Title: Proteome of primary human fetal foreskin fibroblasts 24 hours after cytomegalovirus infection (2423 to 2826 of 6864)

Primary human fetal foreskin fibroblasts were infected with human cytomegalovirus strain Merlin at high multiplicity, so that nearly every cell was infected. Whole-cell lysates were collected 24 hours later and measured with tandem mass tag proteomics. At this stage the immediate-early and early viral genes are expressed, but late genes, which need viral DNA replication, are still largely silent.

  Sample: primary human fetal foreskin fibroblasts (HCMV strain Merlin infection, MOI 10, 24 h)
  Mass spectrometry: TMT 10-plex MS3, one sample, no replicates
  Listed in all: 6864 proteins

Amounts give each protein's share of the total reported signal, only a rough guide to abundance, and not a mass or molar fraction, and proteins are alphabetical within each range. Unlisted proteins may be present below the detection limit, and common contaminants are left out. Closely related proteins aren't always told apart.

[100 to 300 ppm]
gene name	name	matched species
ABCB7	Iron-sulfur clusters transporter ABCB7, mitochondrial	Homo sapiens
ABI2	Abl interactor 2	Homo sapiens
ACACA	Acetyl-CoA carboxylase 1	Homo sapiens
ACOT13	Acyl-coenzyme A thioesterase 13	Homo sapiens
ACSF2	Medium-chain acyl-CoA ligase ACSF2, mitochondrial	Homo sapiens
AIDA	Axin interactor, dorsalization-associated protein	Homo sapiens
ANAPC7	Anaphase-promoting complex subunit 7	Homo sapiens
AP3S1	AP-3 complex subunit sigma-1	Homo sapiens
ARFIP2	Arfaptin-2	Homo sapiens
ARGLU1	Arginine and glutamate-rich protein 1	Homo sapiens
ARID4B	AT-rich interactive domain-containing protein 4B	Homo sapiens
ASL	Argininosuccinate lyase	Homo sapiens
ATP6V0D1	V-type proton ATPase subunit d 1	Homo sapiens
BCAP29	B-cell receptor-associated protein 29	Homo sapiens
BICD2	Protein bicaudal D homolog 2	Homo sapiens
CAPN5	Calpain-5	Homo sapiens
CCDC51	Mitochondrial potassium channel	Homo sapiens
CCN2	CCN family member 2	Homo sapiens
CD46	Membrane cofactor protein	Homo sapiens
CDC16	Cell division cycle protein 16 homolog	Homo sapiens
CIAPIN1	Anamorsin	Homo sapiens
CLP1	Polyribonucleotide 5'-hydroxyl-kinase Clp1	Homo sapiens
COG5	Conserved oligomeric Golgi complex subunit 5	Homo sapiens
COL5A2	Collagen alpha-2(V) chain	Homo sapiens
COPS6	COP9 signalosome complex subunit 6	Homo sapiens
COX6B1	Cytochrome c oxidase subunit 6B1	Homo sapiens
CTSL	Procathepsin L	Homo sapiens
CYP27A1	Sterol 26-hydroxylase, mitochondrial	Homo sapiens
DCUN1D3	DCN1-like protein 3	Homo sapiens
DCXR	L-xylulose reductase	Homo sapiens
DDA1	DET1- and DDB1-associated protein 1	Homo sapiens
DECR2	Peroxisomal 2,4-dienoyl-CoA reductase [(3E)-enoyl-CoA-producing]	Homo sapiens
DUSP12	Dual specificity protein phosphatase 12	Homo sapiens
DYSF	Dysferlin	Homo sapiens
EARS2	Nondiscriminating glutamyl-tRNA synthetase EARS2, mitochondrial	Homo sapiens
EIF1AX	Eukaryotic translation initiation factor 1A, X-chromosomal	Homo sapiens
EIF2B5	Translation initiation factor eIF2B subunit epsilon	Homo sapiens
EIF6	Eukaryotic translation initiation factor 6	Homo sapiens
EPB41L1	Band 4.1-like protein 1	Homo sapiens
EXOSC1	Exosome complex component CSL4	Homo sapiens
EXOSC8	Exosome complex component RRP43	Homo sapiens
EXT2	Exostosin-2	Homo sapiens
FAF1	FAS-associated factor 1	Homo sapiens
FAHD2B	Oxaloacetate tautomerase FAHD2B, mitochondrial	Homo sapiens
FKBP2	Peptidyl-prolyl cis-trans isomerase FKBP2	Homo sapiens
FMR1	Fragile X messenger ribonucleoprotein 1	Homo sapiens
GAK	Cyclin-G-associated kinase	Homo sapiens
GCLM	Glutamate--cysteine ligase regulatory subunit	Homo sapiens
GPT2	Alanine aminotransferase 2	Homo sapiens
GSS	Glutathione synthetase	Homo sapiens
GSTM3	Glutathione S-transferase Mu 3	Homo sapiens
GTF2E2	Transcription initiation factor IIE subunit beta	Homo sapiens
GTF2H1	General transcription factor IIH subunit 1	Homo sapiens
HCCS	Holocytochrome c-type synthase	Homo sapiens
HECTD1	E3 ubiquitin-protein ligase HECTD1	Homo sapiens
HELZ2	3'-5' exoribonuclease HELZ2	Homo sapiens
HNRNPH2	Heterogeneous nuclear ribonucleoprotein H2	Homo sapiens
IGBP1	Immunoglobulin-binding protein 1	Homo sapiens
INA	Alpha-internexin	Homo sapiens
INTS1	Integrator complex subunit 1	Homo sapiens
IST1	IST1 homolog	Homo sapiens
KHDRBS3	KH domain-containing, RNA-binding, signal transduction-associated protein 3	Homo sapiens
LRRC8D	Volume-regulated anion channel subunit LRRC8D	Homo sapiens
LSM6	U6 snRNA-associated Sm-like protein LSm6	Homo sapiens
LYAR	Cell growth-regulating nucleolar protein	Homo sapiens
MCAM	Cell surface glycoprotein MUC18	Homo sapiens
MKRN2	E3 ubiquitin-protein ligase makorin-2	Homo sapiens
MRPS26	Small ribosomal subunit protein mS26	Homo sapiens
MRPS35	Small ribosomal subunit protein mS35	Homo sapiens
MTAP	S-methyl-5'-thioadenosine phosphorylase	Homo sapiens
NDUFS4	NADH dehydrogenase [ubiquinone] iron-sulfur protein 4, mitochondrial	Homo sapiens
NENF	Neudesin	Homo sapiens
NOP53	Ribosome biogenesis protein NOP53	Homo sapiens
NSFL1C	NSFL1 cofactor p47	Homo sapiens
NT5DC3	5'-nucleotidase domain-containing protein 3	Homo sapiens
NUP58	Nucleoporin p58/p45	Homo sapiens
ORC1	Origin recognition complex subunit 1	Homo sapiens
OSBPL5	Oxysterol-binding protein-related protein 5	Homo sapiens
OSGEP	tRNA N6-adenosine threonylcarbamoyltransferase	Homo sapiens
PBDC1	Protein PBDC1	Homo sapiens
PCBP3	Poly(rC)-binding protein 3	Homo sapiens
PEX1	Peroxisomal ATPase PEX1	Homo sapiens
PITPNA	Phosphatidylinositol transfer protein alpha isoform	Homo sapiens
POGZ	Pogo transposable element with ZNF domain	Homo sapiens
POLDIP2	Polymerase delta-interacting protein 2	Homo sapiens
POLR2C	DNA-directed RNA polymerase II subunit RPB3	Homo sapiens
PPIG	Peptidyl-prolyl cis-trans isomerase G	Homo sapiens
PPIL2	RING-type E3 ubiquitin-protein ligase PPIL2	Homo sapiens
PPIL3	Peptidyl-prolyl cis-trans isomerase-like 3	Homo sapiens
PPP1R12C	Protein phosphatase 1 regulatory subunit 12C	Homo sapiens
PPP1R7	Protein phosphatase 1 regulatory subunit 7	Homo sapiens
PPP4R3B	Serine/threonine-protein phosphatase 4 regulatory subunit 3B	Homo sapiens
PRKAG1	5'-AMP-activated protein kinase subunit gamma-1	Homo sapiens
PRKRA	Interferon-inducible double-stranded RNA-dependent protein kinase activator A	Homo sapiens
PSMB7	Proteasome subunit beta type-7	Homo sapiens
PTGES2	Prostaglandin E synthase 2	Homo sapiens
RABEP1	Rab GTPase-binding effector protein 1	Homo sapiens
RAP2B	Ras-related protein Rap-2b	Homo sapiens
RCOR1	REST corepressor 1	Homo sapiens
RING1	E3 ubiquitin-protein ligase RING1	Homo sapiens
RP2	Protein XRP2	Homo sapiens
RPL22	Large ribosomal subunit protein eL22	Homo sapiens
RPS27	Small ribosomal subunit protein eS27	Homo sapiens
RRM1	Ribonucleoside-diphosphate reductase large subunit	Homo sapiens
SAP18	Histone deacetylase complex subunit SAP18	Homo sapiens
SEC11A	Signal peptidase complex catalytic subunit SEC11A	Homo sapiens
SEC61A1	Protein transport protein Sec61 subunit alpha isoform 1	Homo sapiens
SLAIN2	SLAIN motif-containing protein 2	Homo sapiens
SLC12A2	Solute carrier family 12 member 2	Homo sapiens
SLC16A3	Monocarboxylate transporter 4	Homo sapiens
SLC30A9	Proton-coupled zinc antiporter SLC30A9, mitochondrial	Homo sapiens
SMIM12	Small integral membrane protein 12	Homo sapiens
SNRNP27	U4/U6.U5 small nuclear ribonucleoprotein 27 kDa protein	Homo sapiens
SNRNP40	U5 small nuclear ribonucleoprotein 40 kDa protein	Homo sapiens
SNRPB2	U2 small nuclear ribonucleoprotein B''	Homo sapiens
SORD	Sorbitol dehydrogenase	Homo sapiens
SQSTM1	Sequestosome-1	Homo sapiens
SRFBP1	Serum response factor-binding protein 1	Homo sapiens
STK3	Serine/threonine-protein kinase 3	Homo sapiens
TBL1XR1	F-box-like/WD repeat-containing protein TBL1XR1	Homo sapiens
TKFC	Triokinase/FMN cyclase	Homo sapiens
TM9SF4	Transmembrane 9 superfamily member 4	Homo sapiens
TMCO3	Transmembrane and coiled-coil domain-containing protein 3	Homo sapiens
TMEM165	Putative divalent cation/proton antiporter TMEM165	Homo sapiens
TNIK	TRAF2 and NCK-interacting protein kinase	Homo sapiens
TOMM5	Mitochondrial import receptor subunit TOM5 homolog	Homo sapiens
TRIP4	Activating signal cointegrator 1	Homo sapiens
UBASH3B	Ubiquitin-associated and SH3 domain-containing protein B	Homo sapiens
UBE2Q1	Ubiquitin-conjugating enzyme E2 Q1	Homo sapiens
UBE2T	Ubiquitin-conjugating enzyme E2 T	Homo sapiens
UBE2Z	Ubiquitin-conjugating enzyme E2 Z	Homo sapiens
UL117	Protein UL117	Human cytomegalovirus
UPP1	Uridine phosphorylase 1	Homo sapiens
USP34	Ubiquitin carboxyl-terminal hydrolase 34	Homo sapiens
VPS13C	Intermembrane lipid transfer protein VPS13C	Homo sapiens
VPS50	Syndetin	Homo sapiens
WASH2P	WAS protein family homolog 2	Homo sapiens
WIZ	Protein Wiz	Homo sapiens
XRCC1	DNA repair protein XRCC1	Homo sapiens
ZCCHC8	Zinc finger CCHC domain-containing protein 8	Homo sapiens
ZMYM2	Zinc finger MYM-type protein 2	Homo sapiens
ZNF451	E3 SUMO-protein ligase ZNF451	Homo sapiens

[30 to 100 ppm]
gene name	protein name
ABCC1	Multidrug resistance-associated protein 1
ABCD1	ATP-binding cassette sub-family D member 1
ACADS	Short-chain specific acyl-CoA dehydrogenase, mitochondrial
ACSS2	Acetyl-coenzyme A synthetase, cytoplasmic
AGO4	Protein argonaute-4
AGPAT3	1-acyl-sn-glycerol-3-phosphate acyltransferase gamma
AIMP2	Aminoacyl tRNA synthase complex-interacting multifunctional protein 2
AKR1A1	Aldo-keto reductase family 1 member A1
AKR7A2	Aflatoxin B1 aldehyde reductase member 2
AKT1	RAC-alpha serine/threonine-protein kinase
ALCAM	CD166 antigen
APPL1	DCC-interacting protein 13-alpha
ARF6	ADP-ribosylation factor 6
ARL6IP5	PRA1 family protein 3
ARMCX2	Armadillo repeat-containing X-linked protein 2
ARPC3	Actin-related protein 2/3 complex subunit 3
ATP5ME	ATP synthase F(0) complex subunit e, mitochondrial
ATP5MJ	ATP synthase F(0) complex subunit j, mitochondrial
ATP6V0A1	V-type proton ATPase 116 kDa subunit a 1
ATRN	Attractin
AUP1	Lipid droplet-regulating VLDL assembly factor AUP1
B2M	Beta-2-microglobulin
B3GLCT	Beta-1,3-glucosyltransferase
BAG6	Large proline-rich protein BAG6
BCL2L13	Bcl-2-like protein 13
BLVRA	Biliverdin reductase A
BMP2K	BMP-2-inducible protein kinase
BPHL	Serine hydrolase BPHL
BRD9	Bromodomain-containing protein 9
BTF3L4	Transcription factor BTF3 homolog 4
C1GALT1C1	C1GALT1-specific chaperone 1
C1S	Complement C1s subcomponent
C3orf38	Uncharacterized protein C3orf38
CASK	Peripheral plasma membrane protein CASK
CCDC124	Coiled-coil domain-containing protein 124
CCDC6	Coiled-coil domain-containing protein 6
CD248	Endosialin
CD47	Leukocyte surface antigen CD47
CDC23	Cell division cycle protein 23 homolog
CDKAL1	Threonylcarbamoyladenosine tRNA methylthiotransferase
CDV3	Protein CDV3 homolog
CHMP1A	Charged multivesicular body protein 1a
CHMP1B	Charged multivesicular body protein 1b
CHMP6	Charged multivesicular body protein 6
CMPK1	UMP-CMP kinase
CNBP	CCHC-type zinc finger nucleic acid binding protein
CNOT3	CCR4-NOT transcription complex subunit 3
CNOT9	CCR4-NOT transcription complex subunit 9
CNPY2	Protein canopy homolog 2
CNPY4	Protein canopy homolog 4
COA7	Cytochrome c oxidase assembly factor 7
COG2	Conserved oligomeric Golgi complex subunit 2
COG4	Conserved oligomeric Golgi complex subunit 4
COPE	Coatomer subunit epsilon
COQ10B	Coenzyme Q-binding protein COQ10 homolog B, mitochondrial
CORO7	Coronin-7
CPNE2	Copine-2
CSNK2A2	Casein kinase II subunit alpha'
CTBP1	C-terminal-binding protein 1
CTNNA2	Catenin alpha-2
CTSZ	Cathepsin Z
CTTNBP2NL	CTTNBP2 N-terminal-like protein
DAB2	Disabled homolog 2
DHRS4	Dehydrogenase/reductase SDR family member 4
ECT2	Protein ECT2
EED	Polycomb protein EED
EIF2B3	Translation initiation factor eIF2B subunit gamma
ELOB	Elongin-B
ELOC	Elongin-C
EMC2	ER membrane protein complex subunit 2
EMC8	ER membrane protein complex subunit 8
ENDOD1	Endonuclease domain-containing 1 protein
ENDOG	Endonuclease G, mitochondrial
ENY2	Transcription and mRNA export factor ENY2
EPN1	Epsin-1
ERCC2	General transcription and DNA repair factor IIH helicase subunit XPD
EXOC1	Exocyst complex component 1
EXOC3	Exocyst complex component 3
EXOC4	Exocyst complex component 4
EXOC8	Exocyst complex component 8
FADS1	Acyl-CoA (8-3)-desaturase
FDX1	Adrenodoxin, mitochondrial
FHOD1	FH1/FH2 domain-containing protein 1
FUCA2	Plasma alpha-L-fucosidase
GATB	Glutamyl-tRNA(Gln) amidotransferase subunit B, mitochondrial
GBP1	Guanylate-binding protein 1
GFUS	GDP-L-fucose synthase
GLIPR2	Golgi-associated plant pathogenesis-related protein 1
GMFB	Glia maturation factor beta
GOSR1	Golgi SNAP receptor complex member 1
GPATCH8	G patch domain-containing protein 8
GRHPR	Glyoxylate reductase/hydroxypyruvate reductase
GUF1	Translation factor GUF1, mitochondrial
GYG1	Glycogenin-1
HACD3	Very-long-chain (3R)-3-hydroxyacyl-CoA dehydratase 3
HDAC1	Histone deacetylase 1
HDHD5	Haloacid dehalogenase-like hydrolase domain-containing 5
HMGN3	High mobility group nucleosome-binding domain-containing protein 3
HRAS	GTPase HRas
HTRA1	Serine protease HTRA1
IGFBP4	Insulin-like growth factor-binding protein 4
INTS8	Integrator complex subunit 8
IPO7	Importin-7
ISCU	Iron-sulfur cluster assembly enzyme ISCU
ITCH	E3 ubiquitin-protein ligase Itchy homolog
ITGB5	Integrin beta-5
KANK1	KN motif and ankyrin repeat domain-containing protein 1
KDM3A	Lysine-specific demethylase 3A
KDM6A	Lysine-specific demethylase 6A
KIAA1143	Uncharacterized protein KIAA1143
KIF11	Kinesin-like protein KIF11
KIF22	Kinesin-like protein KIF22
LNPK	Endoplasmic reticulum junction formation protein lunapark
LONP2	Lon protease homolog 2, peroxisomal
LPCAT2	Lysophosphatidylcholine acyltransferase 2
LRWD1	Leucine-rich repeat and WD repeat-containing protein 1
LSM4	U6 snRNA-associated Sm-like protein LSm4
LTV1	Protein LTV1 homolog
MAIP1	m-AAA protease-interacting protein 1, mitochondrial
MAP2K2	Dual specificity mitogen-activated protein kinase kinase 2
MAP7D3	MAP7 domain-containing protein 3
MBD2	Methyl-CpG-binding domain protein 2
MED24	Mediator of RNA polymerase II transcription subunit 24
METAP1	Methionine aminopeptidase 1
MGME1	Mitochondrial genome maintenance exonuclease 1
MOSPD2	Motile sperm domain-containing protein 2
MPHOSPH6	M-phase phosphoprotein 6
MRPL12	Large ribosomal subunit protein bL12m
MRPL13	Large ribosomal subunit protein uL13m
MRPL17	Large ribosomal subunit protein bL17m
MRPL24	Large ribosomal subunit protein uL24m
MRPL28	Large ribosomal subunit protein bL28m
MRPL35	Large ribosomal subunit protein bL35m
MRPS23	Small ribosomal subunit protein mS23
MRRF	Ribosome-recycling factor, mitochondrial
MTPN	Myotrophin
MTX1	Metaxin-1
NAGA	Alpha-N-acetylgalactosaminidase
NAGK	N-acetyl-D-glucosamine kinase
NAXD	ATP-dependent (S)-NAD(P)H-hydrate dehydratase
NBN	Nibrin
NCOA5	Nuclear receptor coactivator 5
NDUFA7	NADH dehydrogenase [ubiquinone] 1 alpha subcomplex subunit 7
NDUFB6	NADH dehydrogenase [ubiquinone] 1 beta subcomplex subunit 6
NDUFB7	NADH dehydrogenase [ubiquinone] 1 beta subcomplex subunit 7
NDUFC1	NADH dehydrogenase [ubiquinone] 1 subunit C1, mitochondrial
NDUFS6	NADH dehydrogenase [ubiquinone] iron-sulfur protein 6, mitochondrial
NELFCD	Negative elongation factor C/D
NEU1	Sialidase-1
NFIC	Nuclear factor 1 C-type
NHERF1	Na(+)/H(+) exchange regulatory cofactor NHE-RF1
NHERF2	Na(+)/H(+) exchange regulatory cofactor NHE-RF2
NIPSNAP1	Protein NipSnap homolog 1
NIPSNAP3A	Protein NipSnap homolog 3A
NKTR	NK-tumor recognition protein
NOSIP	Nitric oxide synthase-interacting protein
NPC2	NPC intracellular cholesterol transporter 2
NSD3	Histone-lysine N-methyltransferase NSD3
NUMB	Protein numb homolog
NVL	Nuclear valosin-containing protein-like
OAS2	2'-5'-oligoadenylate synthase 2
OCIAD1	OCIA domain-containing protein 1
OCRL	Inositol polyphosphate 5-phosphatase OCRL
OPTN	Optineurin
PAK3	Serine/threonine-protein kinase PAK 3
PALS1	Protein PALS1
PARD3	Partitioning defective 3 homolog
PATL1	Protein PAT1 homolog 1
PDCD5	Programmed cell death protein 5
PDCD6	Programmed cell death protein 6
PEA15	Astrocytic phosphoprotein PEA-15
PFDN1	Prefoldin subunit 1
PFKL	ATP-dependent 6-phosphofructokinase, liver type
PGAM5	Serine/threonine-protein phosphatase PGAM5, mitochondrial
PGLS	6-phosphogluconolactonase
PGRMC1	Membrane-associated progesterone receptor component 1
PHIP	PH-interacting protein
PITPNB	Phosphatidylinositol transfer protein beta isoform
PLAU	Urokinase-type plasminogen activator
PLEKHM2	Pleckstrin homology domain-containing family M member 2
PLIN2	Perilipin-2
PLXNA1	Plexin-A1
PMS2	Mismatch repair endonuclease PMS2
PNKP	Bifunctional polynucleotide phosphatase/kinase
POLA1	DNA polymerase alpha catalytic subunit
POLR1E	DNA-directed RNA polymerase I subunit RPA49
POLR1G	DNA-directed RNA polymerase I subunit RPA34
PPIL1	Peptidyl-prolyl cis-trans isomerase-like 1
PPP5C	Serine/threonine-protein phosphatase 5
PRCC	Proline-rich protein PRCC
PREB	Guanine nucleotide-exchange factor SEC12
PRNP	Major prion protein
PRORP	Mitochondrial ribonuclease P catalytic subunit
PRRC2B	Protein PRRC2B
PTK2	Focal adhesion kinase 1
PTK7	Inactive tyrosine-protein kinase 7
PTMA	Prothymosin alpha
PTPRK	Receptor-type tyrosine-protein phosphatase kappa
RAB23	Ras-related protein Rab-23
RAB2A	Ras-related protein Rab-2A
RAB3C	Ras-related protein Rab-3C
RABL3	Rab-like protein 3
RALB	Ras-related protein Ral-B
RANBP1	Ran-specific GTPase-activating protein
RBM7	RNA-binding protein 7
RBM8A	RNA-binding protein 8A
RDH14	Retinol dehydrogenase 14
RHOT1	Mitochondrial Rho GTPase 1
RMDN3	Regulator of microtubule dynamics protein 3
RNF13	E3 ubiquitin-protein ligase RNF13
RPP38	Ribonuclease P protein subunit p38
RRP9	U3 small nucleolar RNA-interacting protein 2
S100A11	Protein S100-A11
SDF2L1	Stromal cell-derived factor 2-like protein 1
SENP3	Sentrin-specific protease 3
SGO2	Shugoshin 2
SH3BGRL3	SH3 domain-binding glutamic acid-rich-like protein 3
SIL1	Nucleotide exchange factor SIL1
SLC25A20	Mitochondrial carnitine/acylcarnitine carrier protein
SLC38A10	Solute carrier family 38 member 10
SLC44A2	Choline transporter-like protein 2
SLC9A1	Sodium/hydrogen exchanger 1
SMARCAL1	SWI/SNF-related matrix-associated actin-dependent regulator of chromatin subfamily A-like protein 1
SNRPD3	Small nuclear ribonucleoprotein Sm D3
SNRPG	Small nuclear ribonucleoprotein G
SNX12	Sorting nexin-12
SPG7	Mitochondrial inner membrane m-AAA protease component paraplegin
SPRYD4	SPRY domain-containing protein 4
SRPK1	SRSF protein kinase 1
STOML2	Stomatin-like protein 2, mitochondrial
STRN4	Striatin-4
SUPT4H1	Transcription elongation factor SPT4
TAF2	Transcription initiation factor TFIID subunit 2
TAP2	Antigen peptide transporter 2
TBCB	Tubulin-folding cofactor B
TIMMDC1	Complex I assembly factor TIMMDC1, mitochondrial
TIMP2	Metalloproteinase inhibitor 2
TLK1	Serine/threonine-protein kinase tousled-like 1
TMEM192	Transmembrane protein 192
TMEM201	Transmembrane protein 201
TMOD2	Tropomodulin-2
TRIM21	E3 ubiquitin-protein ligase TRIM21
TRIM24	Transcription intermediary factor 1-alpha
TRIM27	Zinc finger protein RFP
TRIM56	E3 ubiquitin-protein ligase TRIM56
TRMT1	tRNA (guanine(26)-N(2))-dimethyltransferase
TRPV2	Transient receptor potential cation channel subfamily V member 2
TTC13	Tetratricopeptide repeat protein 13
TUBG2	Tubulin gamma-2 chain
UBE2M	NEDD8-conjugating enzyme Ubc12
UBL3	Ubiquitin-like protein 3
USE1	Vesicle transport protein USE1
UTP18	U3 small nucleolar RNA-associated protein 18 homolog
UVRAG	UV radiation resistance-associated gene protein
VASP	Vasodilator-stimulated phosphoprotein
VPS26B	Vacuolar protein sorting-associated protein 26B
WAC	WW domain-containing adapter protein with coiled-coil
WDFY1	WD repeat and FYVE domain-containing protein 1
XPNPEP1	Xaa-Pro aminopeptidase 1
YWHAH	14-3-3 protein eta
ZMAT2	Zinc finger matrin-type protein 2
ZNF318	Zinc finger protein 318